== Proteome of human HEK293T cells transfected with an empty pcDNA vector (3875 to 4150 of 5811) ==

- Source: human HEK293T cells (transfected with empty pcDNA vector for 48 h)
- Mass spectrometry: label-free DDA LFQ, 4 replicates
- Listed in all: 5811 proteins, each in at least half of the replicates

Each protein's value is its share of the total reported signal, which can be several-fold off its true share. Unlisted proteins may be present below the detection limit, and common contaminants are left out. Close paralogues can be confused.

rank	gene	protein	abundance (ppm)	seen_in
3875	SLC5A3	Sodium/myo-inositol cotransporter	15	4/4
3876	SFXN2	Sideroflexin-2	15	4/4
3877	PAGR1	PAXIP1-associated glutamate-rich protein 1	15	4/4
3878	RPL36AL	Ribosomal protein eL42-like	15	4/4
3879	PRKAG1	5'-AMP-activated protein kinase subunit gamma-1	15	4/4
3880	VMA12	Vacuolar ATPase assembly protein VMA12	15	4/4
3881	TWNK	Twinkle mtDNA helicase	15	4/4
3882	PIGG	GPI ethanolamine phosphate transferase 2, catalytic subunit	15	4/4
3883	SMPDL3B	Acid sphingomyelinase-like phosphodiesterase 3b	15	4/4
3884	TXNDC15	Thioredoxin domain-containing protein 15	15	4/4
3885	CSNK1E	Casein kinase I isoform epsilon	15	4/4
3886	SLC7A6	Y+L amino acid transporter 2	15	4/4
3887	TPRKB	EKC/KEOPS complex subunit TPRKB	15	4/4
3888	KRT8	Keratin, type II cytoskeletal 8	15	4/4
3889	MVK	Mevalonate kinase	15	4/4
3890	LIN7A	Protein lin-7 homolog A	15	4/4
3891	AKT1S1	Proline-rich AKT1 substrate 1	15	4/4
3892	CDKN2AIPNL	CDKN2AIP N-terminal-like protein	15	4/4
3893	INTS2	Integrator complex subunit 2	15	4/4
3894	CEPT1	Choline/ethanolaminephosphotransferase 1	15	4/4
3895	PIAS4	E3 SUMO-protein ligase PIAS4	15	4/4
3896	RIOK1	Serine/threonine-protein kinase RIO1	15	4/4
3897	TAP1	Antigen peptide transporter 1	15	4/4
3898	USP47	Ubiquitin carboxyl-terminal hydrolase 47	15	4/4
3899	MRFAP1	MORF4 family-associated protein 1	15	4/4
3900	BCL7A	B-cell CLL/lymphoma 7 protein family member A	15	4/4
3901	RTN4IP1	NAD(P)H oxidoreductase RTN4IP1, mitochondrial	15	4/4
3902	STX3	Syntaxin-3	15	4/4
3903	TRIM27	Zinc finger protein RFP	15	4/4
3904	RSRC2	Arginine/serine-rich coiled-coil protein 2	15	4/4
3905	PPIC	Peptidyl-prolyl cis-trans isomerase C	15	4/4
3906	DIAPH2	Protein diaphanous homolog 2	15	4/4
3907	SORT1	Sortilin	15	4/4
3908	BCAP29	B-cell receptor-associated protein 29	15	4/4
3909	PLPP6	Polyisoprenoid diphosphate/phosphate phosphohydrolase PLPP6	15	4/4
3910	TAF4	Transcription initiation factor TFIID subunit 4	15	4/4
3911	ANAPC5	Anaphase-promoting complex subunit 5	15	4/4
3912	CD55	Complement decay-accelerating factor	15	4/4
3913	USP33	Ubiquitin carboxyl-terminal hydrolase 33	15	4/4
3914	YIPF5	Protein YIPF5	15	4/4
3915	AUH	Methylglutaconyl-CoA hydratase, mitochondrial	15	4/4
3916	TFAP2A	Transcription factor AP-2-alpha	15	4/4
3917	PPP1R14B	Protein phosphatase 1 regulatory subunit 14B	15	4/4
3918	POLD3	DNA polymerase delta subunit 3	15	4/4
3919	AURKA	Aurora kinase A	15	4/4
3920	MSL1	Male-specific lethal 1 homolog	15	4/4
3921	CDK6	Cyclin-dependent kinase 6	15	4/4
3922	NEO1	Neogenin	15	4/4
3923	MRM2	rRNA methyltransferase 2, mitochondrial	15	4/4
3924	GLIPR2	Golgi-associated plant pathogenesis-related protein 1	15	4/4
3925	SAAL1	Protein SAAL1	15	4/4
3926	DTD1	D-aminoacyl-tRNA deacylase 1	15	4/4
3927	TBC1D24	TBC1 domain family member 24	15	4/4
3928	HIC2	Hypermethylated in cancer 2 protein	15	4/4
3929	TRIP4	Activating signal cointegrator 1	15	4/4
3930	ARMC10	Armadillo repeat-containing protein 10	15	4/4
3931	HGH1	Protein HGH1 homolog	15	4/4
3932	CAMK2D	Calcium/calmodulin-dependent protein kinase type II subunit delta	15	4/4
3933	TMEM237	Transmembrane protein 237	15	4/4
3934	SNAP47	Synaptosomal-associated protein 47	15	4/4
3935	GPR180	Integral membrane protein GPR180	14	4/4
3936	RFT1	Man(5)GlcNAc(2)-PP-dolichol translocation protein RFT1	14	4/4
3937	MCL1	Induced myeloid leukemia cell differentiation protein Mcl-1	14	4/4
3938	COL6A1	Collagen alpha-1(VI) chain	14	4/4
3939	ACSS3	Acyl-CoA synthetase short-chain family member 3, mitochondrial	14	4/4
3940	VPS36	Vacuolar protein-sorting-associated protein 36	14	4/4
3941	ADAM17	Disintegrin and metalloproteinase domain-containing protein 17	14	4/4
3942	SLC6A15	Sodium-dependent neutral amino acid transporter B(0)AT2	14	4/4
3943	ABHD16A	Phosphatidylserine lipase ABHD16A	14	4/4
3944	PDZD8	PDZ domain-containing protein 8	14	4/4
3945	SELENOF	Selenoprotein F	14	4/4
3946	PNKP	Bifunctional polynucleotide phosphatase/kinase	14	4/4
3947	DNAJC21	DnaJ homolog subfamily C member 21	14	4/4
3948	NCOR1	Nuclear receptor corepressor 1	14	4/4
3949	OMA1	Metalloendopeptidase OMA1, mitochondrial	14	4/4
3950	UTP23	rRNA-processing protein UTP23 homolog	14	4/4
3951	SGTB	Small glutamine-rich tetratricopeptide repeat-containing protein beta	14	4/4
3952	PTTG1IP	Pituitary tumor-transforming gene 1 protein-interacting protein	14	4/4
3953	TPMT	Thiopurine S-methyltransferase	14	4/4
3954	TBL1XR1	F-box-like/WD repeat-containing protein TBL1XR1	14	4/4
3955	TRIM26	Tripartite motif-containing protein 26	14	4/4
3956	COG3	Conserved oligomeric Golgi complex subunit 3	14	4/4
3957	SPNS1	Protein spinster homolog 1	14	4/4
3958	DGUOK	Deoxyguanosine kinase, mitochondrial	14	4/4
3959	PTPRS	Receptor-type tyrosine-protein phosphatase S	14	4/4
3960	ASCC1	Activating signal cointegrator 1 complex subunit 1	14	4/4
3961	APTX	Aprataxin	14	4/4
3962	KLHL7	Kelch-like protein 7	14	4/4
3963	GET4	Golgi to ER traffic protein 4 homolog	14	4/4
3964	MTX3	Metaxin-3	14	4/4
3965	MTA3	Metastasis-associated protein MTA3	14	4/4
3966	DPH5	Diphthine methyl ester synthase	14	4/4
3967	ARID3A	AT-rich interactive domain-containing protein 3A	14	4/4
3968	DCTN5	Dynactin subunit 5	14	4/4
3969	TNRC6B	Trinucleotide repeat-containing gene 6B protein	14	4/4
3970	CTNNAL1	Alpha-catulin	14	4/4
3971	ITPR2	Inositol 1,4,5-trisphosphate-gated calcium channel ITPR2	14	4/4
3972	SLITRK5	SLIT and NTRK-like protein 5	14	4/4
3973	TIMELESS	Protein timeless homolog	14	4/4
3974	APOBEC3C	DNA dC->dU-editing enzyme APOBEC-3C	14	4/4
3975	ITCH	E3 ubiquitin-protein ligase Itchy homolog	14	4/4
3976	FSTL1	Follistatin-related protein 1	14	4/4
3977	GEMIN7	Gem-associated protein 7	14	4/4
3978	CDC6	Cell division control protein 6 homolog	14	4/4
3979	CRIPT	Cysteine-rich PDZ-binding protein	14	3/4
3980	SENP1	Sentrin-specific protease 1	14	4/4
3981	FHL2	Four and a half LIM domains protein 2	14	4/4
3982	TAF6	Transcription initiation factor TFIID subunit 6	14	4/4
3983	TSR2	Pre-rRNA-processing protein TSR2 homolog	14	4/4
3984	MAU2	MAU2 chromatid cohesion factor homolog	14	4/4
3985	COMMD9	COMM domain-containing protein 9	14	4/4
3986	TLE4/TLE1	Transducin-like enhancer protein 4	14	4/4
3987	FYN	Tyrosine-protein kinase Fyn	14	4/4
3988	CCDC93	Coiled-coil domain-containing protein 93	14	4/4
3989	RBMX2	RNA-binding motif protein, X-linked 2	14	4/4
3990	STRIP1	Striatin-interacting protein 1	14	4/4
3991	CCNB2	G2/mitotic-specific cyclin-B2	14	4/4
3992	RABL6	Rab-like protein 6	14	4/4
3993	CBR4	3-oxoacyl-[acyl-carrier-protein] reductase	14	4/4
3994	GDE1	Glycerophosphodiester phosphodiesterase 1	14	4/4
3995	RBMS1	RNA-binding motif, single-stranded-interacting protein 1	14	4/4
3996	PNKD	Probable thioesterase PNKD	14	4/4
3997	JAK1	Tyrosine-protein kinase JAK1	14	4/4
3998	CHD2	Chromodomain-helicase-DNA-binding protein 2	14	4/4
3999	FAM32A	Protein FAM32A	14	4/4
4000	SELENOI	Ethanolaminephosphotransferase 1	14	4/4
4001	PNISR	Arginine/serine-rich protein PNISR	14	4/4
4002	LTN1	E3 ubiquitin-protein ligase listerin	14	4/4
4003	STX17	Syntaxin-17	14	4/4
4004	CD151	CD151 antigen	14	4/4
4005	CNPY4	Protein canopy homolog 4	14	4/4
4006	NRBP1	Nuclear receptor-binding protein	14	4/4
4007	EMSY	BRCA2-interacting transcriptional repressor EMSY	14	4/4
4008	YAF2	YY1-associated factor 2	14	4/4
4009	GOLPH3	Golgi phosphoprotein 3	14	4/4
4010	GATA6	Transcription factor GATA-6	14	4/4
4011	KDSR	3-ketodihydrosphingosine reductase	14	4/4
4012	COMMD4	COMM domain-containing protein 4	14	4/4
4013	CDC34	Ubiquitin-conjugating enzyme E2 R1	14	4/4
4014	ARMC1	Armadillo repeat-containing protein 1	14	4/4
4015	C1orf52	UPF0690 protein C1orf52	14	4/4
4016	NCS1	Neuronal calcium sensor 1	14	4/4
4017	CACNA2D1	Voltage-dependent calcium channel subunit alpha-2/delta-1	14	4/4
4018	MAN1A2	Mannosyl-oligosaccharide 1,2-alpha-mannosidase IB	13	4/4
4019	TMEM41A	Transmembrane protein 41A	13	4/4
4020	GINS1	DNA replication complex GINS protein PSF1	13	4/4
4021	PRKCA	Protein kinase C alpha type	13	4/4
4022	MAP7D1	MAP7 domain-containing protein 1	13	4/4
4023	BCORL1	BCL-6 corepressor-like protein 1	13	4/4
4024	FAH	Fumarylacetoacetase	13	4/4
4025	SMAD4	Mothers against decapentaplegic homolog 4	13	4/4
4026	ACADS	Short-chain specific acyl-CoA dehydrogenase, mitochondrial	13	4/4
4027	UNC119B	Protein unc-119 homolog B	13	4/4
4028	ALG11	GDP-Man:Man(3)GlcNAc(2)-PP-Dol alpha-1,2-mannosyltransferase	13	4/4
4029	C1orf174	UPF0688 protein C1orf174	13	4/4
4030	HIRIP3	HIRA-interacting protein 3	13	4/4
4031	RREB1	Ras-responsive element-binding protein 1	13	4/4
4032	POP4	Ribonuclease P protein subunit p29	13	4/4
4033	PHC1	Polyhomeotic-like protein 1	13	4/4
4034	VRK3	Serine/threonine-protein kinase VRK3	13	4/4
4035	PDZD11	PDZ domain-containing protein 11	13	4/4
4036	ISCA2	Iron-sulfur cluster assembly 2 homolog, mitochondrial	13	4/4
4037	ZIC2	Zinc finger protein ZIC 2	13	4/4
4038	RGS10	Regulator of G-protein signaling 10	13	4/4
4039	KIAA1671	Uncharacterized protein KIAA1671	13	4/4
4040	KATNA1	Katanin p60 ATPase-containing subunit A1	13	4/4
4041	CHEK1	Serine/threonine-protein kinase Chk1	13	4/4
4042	NRF1	Nuclear respiratory factor 1	13	4/4
4043	POLG2	DNA polymerase subunit gamma-2	13	4/4
4044	CCNA2	Cyclin-A2	13	4/4
4045	AK6	Adenylate kinase isoenzyme 6	13	4/4
4046	LRRC8C	Volume-regulated anion channel subunit LRRC8C	13	4/4
4047	LIMD1	LIM domain-containing protein 1	13	4/4
4048	JPH1	Junctophilin-1	13	4/4
4049	SLC5A6	Sodium-dependent multivitamin transporter	13	4/4
4050	SZRD1	SUZ RNA-binding domain-containing	13	4/4
4051	HSPA2	Heat shock-related 70 kDa protein 2	13	4/4
4052	TFAP4	Transcription factor AP-4	13	4/4
4053	GMNN	Geminin	13	4/4
4054	NFYC	Nuclear transcription factor Y subunit gamma	13	4/4
4055	SERINC1	Serine incorporator 1	13	4/4
4056	DUSP12	Dual specificity protein phosphatase 12	13	4/4
4057	ABCF3	ATP-binding cassette sub-family F member 3	13	4/4
4058	BPGM	Bisphosphoglycerate mutase	13	4/4
4059	APIP	Methylthioribulose-1-phosphate dehydratase	13	4/4
4060	PPP6R1	Serine/threonine-protein phosphatase 6 regulatory subunit 1	13	4/4
4061	KRT18	Keratin, type I cytoskeletal 18	13	4/4
4062	PRKAR2B	cAMP-dependent protein kinase type II-beta regulatory subunit	13	4/4
4063	GRIPAP1	GRIP1-associated protein 1	13	4/4
4064	ERI3	ERI1 exoribonuclease 3	13	4/4
4065	MCUB	Calcium uniporter regulatory subunit MCUb, mitochondrial	13	4/4
4066	STAMBP	STAM-binding protein	13	4/4
4067	NDRG2	Protein NDRG2	13	4/4
4068	TMEM223	Transmembrane protein 223	13	4/4
4069	PEA15	Astrocytic phosphoprotein PEA-15	13	4/4
4070	MEMO1	Protein MEMO1	13	4/4
4071	YJU2	Splicing factor YJU2	13	4/4
4072	MTR	Methionine synthase	13	4/4
4073	PARL	Presenilin-associated rhomboid-like protein, mitochondrial	13	4/4
4074	AGPAT4	1-acyl-sn-glycerol-3-phosphate acyltransferase delta	13	4/4
4075	PFDN4	Prefoldin subunit 4	13	4/4
4076	CTSL	Procathepsin L	13	4/4
4077	C2CD5	C2 domain-containing protein 5	13	4/4
4078	GOLGA7	Golgin subfamily A member 7	13	4/4
4079	COG1	Conserved oligomeric Golgi complex subunit 1	13	4/4
4080	PITHD1	PITH domain-containing protein 1	13	4/4
4081	ZC3H7A	Zinc finger CCCH domain-containing protein 7A	13	4/4
4082	PPP2R5E	Serine/threonine-protein phosphatase 2A 56 kDa regulatory subunit epsilon isoform	13	4/4
4083	PAPSS2	Bifunctional 3'-phosphoadenosine 5'-phosphosulfate synthase 2	13	4/4
4084	PCGF1	Polycomb group RING finger protein 1	13	4/4
4085	ERI1	3'-5' exoribonuclease 1	13	4/4
4086	VPS11	Vacuolar protein sorting-associated protein 11 homolog	13	4/4
4087	POM121	Nuclear envelope pore membrane protein POM 121	13	4/4
4088	DBR1	Lariat debranching enzyme	13	4/4
4089	PEX11B	Peroxisomal membrane protein 11B	13	4/4
4090	G6PC3	Glucose-6-phosphatase 3	13	4/4
4091	SWAP70	Switch-associated protein 70	13	4/4
4092	ANXA1	Annexin A1	13	4/4
4093	SLC16A10	Monocarboxylate transporter 10	13	4/4
4094	HOOK3	Protein Hook homolog 3	13	4/4
4095	ARHGEF18	Rho guanine nucleotide exchange factor 18	13	4/4
4096	TENT4B	Terminal nucleotidyltransferase 4B	13	4/4
4097	TYSND1	Peroxisomal leader peptide-processing protease	13	4/4
4098	CANT1	Soluble calcium-activated nucleotidase 1	13	4/4
4099	PRKCD	Protein kinase C delta type	13	4/4
4100	CFAP298	Cilia- and flagella-associated protein 298	13	4/4
4101	FAIM	Fas apoptotic inhibitory molecule 1	13	4/4
4102	TOR1A	Torsin-1A	13	4/4
4103	RAB31	Ras-related protein Rab-31	13	4/4
4104	ZHX1	Zinc fingers and homeoboxes protein 1	13	4/4
4105	SNRNP27	U4/U6.U5 small nuclear ribonucleoprotein 27 kDa protein	13	4/4
4106	CA8	Carbonic anhydrase-related protein	12	4/4
4107	UBE3C	Ubiquitin-protein ligase E3C	12	4/4
4108	AGAP3	Arf-GAP with GTPase, ANK repeat and PH domain-containing protein 3	12	4/4
4109	NR2F2	COUP transcription factor 2	12	4/4
4110	RAB12	Ras-related protein Rab-12	12	4/4
4111	BOLA1	BolA-like protein 1	12	4/4
4112	BICD2	Protein bicaudal D homolog 2	12	4/4
4113	YTHDF1	YTH domain-containing family protein 1	12	4/4
4114	PWWP2A	PWWP domain-containing protein 2A	12	4/4
4115	SS18	Protein SSXT	12	4/4
4116	POLR3E	DNA-directed RNA polymerase III subunit RPC5	12	4/4
4117	ANKRD30B	Ankyrin repeat domain-containing protein 30B	12	4/4
4118	INTS11	Integrator complex subunit 11	12	4/4
4119	CAAP1	Caspase activity and apoptosis inhibitor 1	12	4/4
4120	RAB8B	Ras-related protein Rab-8B	12	4/4
4121	TMEM160	Transmembrane protein 160	12	4/4
4122	PLA2G4A	Cytosolic phospholipase A2	12	4/4
4123	MT-ND4	NADH-ubiquinone oxidoreductase chain 4	12	4/4
4124	NEK7	Serine/threonine-protein kinase Nek7	12	4/4
4125	LIG1	DNA ligase 1	12	4/4
4126	POLR2D	DNA-directed RNA polymerase II subunit RPB4	12	4/4
4127	PTRH1	Peptidyl-tRNA hydrolase	12	4/4
4128	SLC25A32	Solute carrier family 25 member 32	12	4/4
4129	ENDOG	Endonuclease G, mitochondrial	12	4/4
4130	PCGF6	Polycomb group RING finger protein 6	12	4/4
4131	SGSH	N-sulphoglucosamine sulphohydrolase	12	4/4
4132	MAOA	Amine oxidase [flavin-containing] A	12	4/4
4133	MORC2	ATPase MORC2	12	4/4
4134	COG7	Conserved oligomeric Golgi complex subunit 7	12	4/4
4135	TOP3A	DNA topoisomerase 3-alpha	12	4/4
4136	FKBP9	Peptidyl-prolyl cis-trans isomerase FKBP9	12	4/4
4137	MBD1	Methyl-CpG-binding domain protein 1	12	4/4
4138	PEX5	Peroxisomal targeting signal 1 receptor	12	4/4
4139	GHDC	GH3 domain-containing protein	12	4/4
4140	TUBB4A	Tubulin beta-4A chain	12	4/4
4141	RAB6B	Ras-related protein Rab-6B	12	4/4
4142	SIRT5	NAD-dependent protein deacylase sirtuin-5, mitochondrial	12	4/4
4143	SLC38A9	Neutral amino acid transporter 9	12	4/4
4144	SDHAF3	Succinate dehydrogenase assembly factor 3, mitochondrial	12	4/4
4145	MACO1	Macoilin	12	4/4
4146	CCS	Copper chaperone for superoxide dismutase	12	4/4
4147	ARL15	ADP-ribosylation factor-like protein 15	12	4/4
4148	CHCHD7	Coiled-coil-helix-coiled-coil-helix domain-containing protein 7	12	4/4
4149	PCLAF	PCNA-associated factor	12	4/4
4150	AMOTL1	Angiomotin-like protein 1	12	4/4